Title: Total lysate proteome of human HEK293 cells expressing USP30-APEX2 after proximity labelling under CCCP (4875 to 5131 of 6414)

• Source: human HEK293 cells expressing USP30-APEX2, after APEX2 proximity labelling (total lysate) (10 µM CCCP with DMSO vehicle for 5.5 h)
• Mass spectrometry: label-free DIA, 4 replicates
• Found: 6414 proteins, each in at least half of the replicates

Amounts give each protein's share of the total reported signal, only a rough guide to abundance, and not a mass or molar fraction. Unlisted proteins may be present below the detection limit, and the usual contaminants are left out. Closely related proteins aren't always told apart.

gene,protein name,abundance (ppm),seen in
SPATS2L,SPATS2-like protein,13,4/4
AKAP9,A-kinase anchor protein 9,13,4/4
COMMD10,COMM domain-containing protein 10,13,4/4
CDAN1,Codanin-1,13,4/4
PEX16,Peroxisomal membrane protein PEX16,13,4/4
MBIP,MAP3K12-binding inhibitory protein 1,13,4/4
PRKD2,Serine/threonine-protein kinase D2,13,4/4
GSTA4,Glutathione S-transferase A4,13,4/4
AGPAT3,1-acyl-sn-glycerol-3-phosphate acyltransferase gamma,13,4/4
SELENOH,Selenoprotein H,13,4/4
TMEM161A,Transmembrane protein 161A,13,4/4
BRAF,Serine/threonine-protein kinase B-raf,13,4/4
ABLIM1,Actin-binding LIM protein 1,13,4/4
ANGEL2,Protein angel homolog 2,13,4/4
MRPL51,Large ribosomal subunit protein mL51,13,3/4
GARRE1,Granule associated Rac and RHOG effector protein 1,13,4/4
SPOUT1,28S rRNA (uridine-N(3))-methyltransferase,13,4/4
PPP2R5A,Serine/threonine-protein phosphatase 2A 56 kDa regulatory subunit alpha isoform,13,4/4
MAD2L2,Mitotic spindle assembly checkpoint protein MAD2B,13,4/4
AGO2,Protein argonaute-2,13,4/4
TAF2,Transcription initiation factor TFIID subunit 2,13,4/4
ISG20L2,Interferon-stimulated 20 kDa exonuclease-like 2,13,4/4
GRB10,Growth factor receptor-bound protein 10,13,4/4
GIT2,ARF GTPase-activating protein GIT2,13,4/4
DDR2,Discoidin domain-containing receptor 2,13,4/4
RC3H1,Roquin-1,13,4/4
ZNF711,Zinc finger protein 711,13,4/4
IFT74,Intraflagellar transport protein 74 homolog,13,4/4
PDE6D,"Retinal rod rhodopsin-sensitive cGMP 3',5'-cyclic phosphodiesterase subunit delta",13,4/4
SPATS2,Spermatogenesis-associated serine-rich protein 2,13,4/4
QSER1,Glutamine and serine-rich protein 1,13,4/4
KIAA2013,Uncharacterized protein KIAA2013,13,4/4
ECE1,Endothelin-converting enzyme 1,13,4/4
KAT8,Histone acetyltransferase KAT8,13,4/4
HOMER2,Homer protein homolog 2,13,4/4
PNPLA6,Patatin-like phospholipase domain-containing protein 6,13,4/4
ARHGAP21,Rho GTPase-activating protein 21,13,4/4
TMED3,Transmembrane emp24 domain-containing protein 3,12,4/4
MTIF3,"Translation initiation factor IF-3, mitochondrial",12,4/4
SLC25A36,Solute carrier family 25 member 36,12,4/4
UBR1,E3 ubiquitin-protein ligase UBR1,12,4/4
ARG2,"Arginase-2, mitochondrial",12,4/4
TNFRSF10B,Tumor necrosis factor receptor superfamily member 10B,12,4/4
MAEA,E3 ubiquitin-protein transferase MAEA,12,4/4
NKIRAS2,NF-kappa-B inhibitor-interacting Ras-like protein 2,12,4/4
IQCB1,IQ calmodulin-binding motif-containing protein 1,12,4/4
TRIO,Triple functional domain protein,12,4/4
HDAC3,Histone deacetylase 3,12,4/4
GALNT1,Polypeptide N-acetylgalactosaminyltransferase 1,12,4/4
POMK,Protein O-mannose kinase,12,4/4
MEIS3P1/MEIS3,Putative homeobox protein Meis3-like 1,12,4/4
GDAP2,Ganglioside-induced differentiation-associated protein 2,12,4/4
MFN2,Mitofusin-2,12,4/4
APOBEC3B,DNA dC->dU-editing enzyme APOBEC-3B,12,4/4
GGA2,ADP-ribosylation factor-binding protein GGA2,12,4/4
MTX3,Metaxin-3,12,4/4
SNTA1,Alpha-1-syntrophin,12,4/4
CHCHD1,Small ribosomal subunit protein mS37,12,4/4
SCIN,Scinderin,12,4/4
NBAS,NBAS subunit of NRZ tethering complex,12,4/4
ACTR8,Actin-related protein 8,12,4/4
BLOC1S1,Biogenesis of lysosome-related organelles complex 1 subunit 1,12,4/4
RTN4IP1,"NAD(P)H oxidoreductase RTN4IP1, mitochondrial",12,4/4
GTF2H4,General transcription factor IIH subunit 4,12,4/4
STIM2,Stromal interaction molecule 2,12,4/4
CD151,CD151 antigen,12,4/4
OTULINL,Inactive ubiquitin thioesterase OTULINL,12,4/4
PPFIBP1,Liprin-beta-1,12,4/4
INTS9,Integrator complex subunit 9,12,4/4
GLCCI1,Glucocorticoid-induced transcript 1 protein,12,4/4
CEMIP2,Cell surface hyaluronidase CEMIP2,12,4/4
NCOA2,Nuclear receptor coactivator 2,12,4/4
C5orf24,UPF0461 protein C5orf24,12,4/4
ZBTB8OS,Protein archease,12,4/4
ARHGAP8,Rho GTPase-activating protein 8,12,4/4
HMG20B,SWI/SNF-related matrix-associated actin-dependent regulator of chromatin subfamily E member 1-related,12,4/4
ING4,Inhibitor of growth protein 4,12,4/4
JMJD4,2-oxoglutarate and iron-dependent oxygenase JMJD4,12,4/4
CASP6,Caspase-6,12,4/4
RCCD1,RCC1 domain-containing protein 1,12,4/4
ZSWIM8,Zinc finger SWIM domain-containing protein 8,12,4/4
CIT,Citron Rho-interacting kinase,12,4/4
YPEL5,Protein yippee-like 5,12,4/4
STARD7,"StAR-related lipid transfer protein 7, mitochondrial",12,4/4
MSL1,Male-specific lethal 1 homolog,12,4/4
ZNF143,Zinc finger protein 143,12,4/4
MAP7D2,MAP7 domain-containing protein 2,12,4/4
COL4A2,Collagen alpha-2(IV) chain,12,4/4
COG3,Conserved oligomeric Golgi complex subunit 3,12,4/4
PHC1,Polyhomeotic-like protein 1,12,4/4
NEPRO,Nucleolus and neural progenitor protein,12,4/4
TUBGCP6,Gamma-tubulin complex component 6,12,4/4
SMAD3,Mothers against decapentaplegic homolog 3,12,4/4
CCNL1,Cyclin-L1,12,4/4
NACA4P,Putative nascent polypeptide-associated complex subunit alpha-like protein,12,4/4
CREBBP,CREB-binding protein,12,4/4
BLTP2,Bridge-like lipid transfer protein family member 2,12,4/4
BAG4,BAG family molecular chaperone regulator 4,12,4/4
STAT2,Signal transducer and activator of transcription 2,12,4/4
ELP5,Elongator complex protein 5,12,4/4
POLB,DNA polymerase beta,12,4/4
PPCDC,Phosphopantothenoylcysteine decarboxylase,12,4/4
NCOR1,Nuclear receptor corepressor 1,12,4/4
RPUSD3,Mitochondrial mRNA pseudouridine synthase RPUSD3,12,4/4
MTF2,Metal-response element-binding transcription factor 2,12,4/4
IPO13,Importin-13,12,4/4
ZNF24,Zinc finger protein 24,12,4/4
RCE1,CAAX prenyl protease 2,12,4/4
PLXNA1,Plexin-A1,12,4/4
TBC1D22A,TBC1 domain family member 22A,12,4/4
ZWINT,Outer kinetochore KNL1 complex subunit ZWINT,12,4/4
TCP11L1,T-complex protein 11-like protein 1,12,4/4
WDTC1,WD and tetratricopeptide repeats protein 1,12,4/4
ATP2B4,Plasma membrane calcium-transporting ATPase 4,12,4/4
R3HDM2,R3H domain-containing protein 2,12,4/4
TTC28,Tetratricopeptide repeat protein 28,12,4/4
ACP6,Lysophosphatidic acid phosphatase type 6,12,4/4
USE1,Vesicle transport protein USE1,12,4/4
WWOX,WW domain-containing oxidoreductase,12,4/4
NEU1,Sialidase-1,12,4/4
TANC2,Protein TANC2,12,4/4
ENDOG,"Endonuclease G, mitochondrial",12,4/4
MAP3K21,Mitogen-activated protein kinase kinase kinase 21,12,4/4
C1orf198,Uncharacterized protein C1orf198,12,4/4
TAF5,Transcription initiation factor TFIID subunit 5,12,4/4
CPT1A,"Carnitine O-palmitoyltransferase 1, liver isoform",12,4/4
ARL6,ADP-ribosylation factor-like protein 6,12,4/4
ERCC5,DNA excision repair protein ERCC-5,12,4/4
SLC30A9,"Proton-coupled zinc antiporter SLC30A9, mitochondrial",12,4/4
ERO1B,ERO1-like protein beta,12,4/4
IFT70A,Intraflagellar transport protein 70A,12,4/4
TEDC1,Tubulin epsilon and delta complex protein 1,12,4/4
EGFR,Epidermal growth factor receptor,12,4/4
GOLPH3,Golgi phosphoprotein 3,12,4/4
GTSE1,G2 and S phase-expressed protein 1,12,4/4
NBEA,Neurobeachin,12,4/4
PEX19,Peroxisomal biogenesis factor 19,12,4/4
MARS2,"Methionine--tRNA ligase, mitochondrial",12,4/4
OSBPL6,Oxysterol-binding protein-related protein 6,12,4/4
LENG8,Leukocyte receptor cluster member 8,12,4/4
ERF,ETS domain-containing transcription factor ERF,12,4/4
TBC1D20,TBC1 domain family member 20,12,4/4
FARP1,"FERM, ARHGEF and pleckstrin domain-containing protein 1",12,4/4
RAD54L2,Helicase ARIP4,12,4/4
EP400,E1A-binding protein p400,12,4/4
CERS5,Ceramide synthase 5,12,4/4
MON1B,Vacuolar fusion protein MON1 homolog B,12,4/4
VPS50,Syndetin,12,4/4
CHD2,Chromodomain-helicase-DNA-binding protein 2,12,4/4
SNX30,Sorting nexin-30,12,4/4
JMY,Junction-mediating and -regulatory protein,12,4/4
TMEM245,Transmembrane protein 245,12,4/4
BRD7,Bromodomain-containing protein 7,12,4/4
ADGRL2,Adhesion G protein-coupled receptor L2,12,4/4
SKP2,S-phase kinase-associated protein 2,12,4/4
NID1,Nidogen-1,12,4/4
ERLEC1,Endoplasmic reticulum lectin 1,12,4/4
CHURC1,Protein Churchill,12,4/4
SYK,Tyrosine-protein kinase SYK,12,4/4
TXNDC15,Thioredoxin domain-containing protein 15,12,4/4
GSE1,Genetic suppressor element 1,12,4/4
ZBTB21,Zinc finger and BTB domain-containing protein 21,12,4/4
MCC,Colorectal mutant cancer protein,12,4/4
ZFHX3,Zinc finger homeobox protein 3,12,4/4
FNDC3A,Fibronectin type-III domain-containing protein 3A,12,4/4
CAMSAP1,Calmodulin-regulated spectrin-associated protein 1,12,4/4
AFG2B,ATPase family gene 2 protein homolog B,12,4/4
CPE,Carboxypeptidase E,12,4/4
TUSC1,Tumor suppressor candidate gene 1 protein,12,4/4
LEF1,Lymphoid enhancer-binding factor 1,12,4/4
TNFAIP8,Tumor necrosis factor alpha-induced protein 8,12,4/4
CTTNBP2NL,CTTNBP2 N-terminal-like protein,12,4/4
TARS3,"Threonine--tRNA ligase 2, cytoplasmic",12,4/4
FNBP1,Formin-binding protein 1,12,4/4
TRAPPC11,Trafficking protein particle complex subunit 11,12,4/4
PRMT7,Protein arginine N-methyltransferase 7,12,4/4
ZNF384,Zinc finger protein 384,12,4/4
TDRD3,Tudor domain-containing protein 3,12,4/4
SLC16A10,Monocarboxylate transporter 10,12,4/4
ZGPAT,Zinc finger CCCH-type with G patch domain-containing protein,12,4/4
TTC7B,Tetratricopeptide repeat protein 7B,12,4/4
EYA4,Protein phosphatase EYA4,12,4/4
KDM6A,Lysine-specific demethylase 6A,12,4/4
TSC2,Tuberin,12,4/4
LIN9,Protein lin-9 homolog,12,4/4
TTC9,Tetratricopeptide repeat protein 9A,12,4/4
NR2F6,Nuclear receptor subfamily 2 group F member 6,12,4/4
GFM2,"Ribosome-releasing factor 2, mitochondrial",11,4/4
MAP3K20,Mitogen-activated protein kinase kinase kinase 20,11,4/4
STX6,Syntaxin-6,11,4/4
E2F3,Transcription factor E2F3,11,4/4
IL17RA,Interleukin-17 receptor A,11,4/4
KIF15,Kinesin-like protein KIF15,11,4/4
STX10,Syntaxin-10,11,4/4
SLC12A9,Solute carrier family 12 member 9,11,4/4
CCDC85C,Coiled-coil domain-containing protein 85C,11,4/4
CENPF,Centromere protein F,11,4/4
GUF1,"Translation factor GUF1, mitochondrial",11,4/4
KCMF1,E3 ubiquitin-protein ligase KCMF1,11,4/4
HMMR,Hyaluronan mediated motility receptor,11,4/4
FHIP1B,FHF complex subunit HOOK-interacting protein 1B,11,4/4
MAN1A1,"Mannosyl-oligosaccharide 1,2-alpha-mannosidase IA",11,4/4
MLST8,Target of rapamycin complex subunit LST8,11,4/4
RAB11FIP2,Rab11 family-interacting protein 2,11,4/4
CORO1A,Coronin-1A,11,4/4
PIEZO1,Piezo-type mechanosensitive ion channel component 1,11,4/4
WRN,Bifunctional 3'-5' exonuclease/ATP-dependent helicase WRN,11,4/4
GAN,Gigaxonin,11,4/4
TAF4,Transcription initiation factor TFIID subunit 4,11,4/4
ULK3,Serine/threonine-protein kinase ULK3,11,4/4
KIF13B,Kinesin-like protein KIF13B,11,4/4
HSF1,Heat shock factor protein 1,11,4/4
DHX34,Probable ATP-dependent RNA helicase DHX34,11,4/4
BCKDK,Branched-chain alpha-ketoacid dehydrogenase kinase,11,4/4
SIAE,Sialate O-acetylesterase,11,4/4
RBSN,Rabenosyn-5,11,4/4
CYB5D2,Neuferricin,11,4/4
WDR91,WD repeat-containing protein 91,11,4/4
GOLM1,Golgi membrane protein 1,11,4/4
NDUFAF5,"Arginine-hydroxylase NDUFAF5, mitochondrial",11,4/4
MTFR1L,Mitochondrial fission regulator 1-like,11,4/4
SAV1,Protein salvador homolog 1,11,4/4
SERPINB7,Serpin B7,11,2/4
DUS1L,tRNA-dihydrouridine(16/17) synthase [NAD(P)(+)]-like,11,4/4
NIBAN1,Protein Niban 1,11,4/4
TMEM63B,Mechanosensitive cation channel TMEM63B,11,4/4
LYSMD2,LysM and putative peptidoglycan-binding domain-containing protein 2,11,4/4
FAM20B,Glycosaminoglycan xylosylkinase,11,4/4
STXBP4,Syntaxin-binding protein 4,11,4/4
CRCP,DNA-directed RNA polymerase III subunit RPC9,11,4/4
PMS1,PMS1 protein homolog 1,11,4/4
TNIP1,TNFAIP3-interacting protein 1,11,4/4
MPDZ,Multiple PDZ domain protein,11,4/4
RPS6KB2,Ribosomal protein S6 kinase beta-2,11,4/4
HERC1,Probable E3 ubiquitin-protein ligase HERC1,11,4/4
CDCA2,Cell division cycle-associated protein 2,11,4/4
FIGNL1,Fidgetin-like protein 1,11,4/4
DCAF6,DDB1- and CUL4-associated factor 6,11,4/4
BRAP,BRCA1-associated protein,11,4/4
ZNF148,Zinc finger protein 148,11,4/4
HID1,Protein HID1,11,4/4
NSD2,Histone-lysine N-methyltransferase NSD2,11,4/4
NOVA1,RNA-binding protein Nova-1,11,4/4
NEDD4,E3 ubiquitin-protein ligase NEDD4,11,4/4
ZNF281,Zinc finger protein 281,11,4/4
VPS41,Vacuolar protein sorting-associated protein 41 homolog,11,4/4
KCTD9,BTB/POZ domain-containing protein KCTD9,11,4/4
CDK5RAP1,Mitochondrial tRNA methylthiotransferase CDK5RAP1,11,4/4
VHL,von Hippel-Lindau disease tumor suppressor,11,4/4
YIF1A,Protein YIF1A,11,4/4
SNAPIN,SNARE-associated protein Snapin,11,4/4
POLR1F,DNA-directed RNA polymerase I subunit RPA43,11,4/4
H6PD,GDH/6PGL endoplasmic bifunctional protein,11,4/4
DAP,Death-associated protein 1,11,4/4
CETN3,Centrin-3,11,4/4
DHX35,Probable ATP-dependent RNA helicase DHX35,11,4/4
CYP20A1,Cytochrome P450 20A1,11,4/4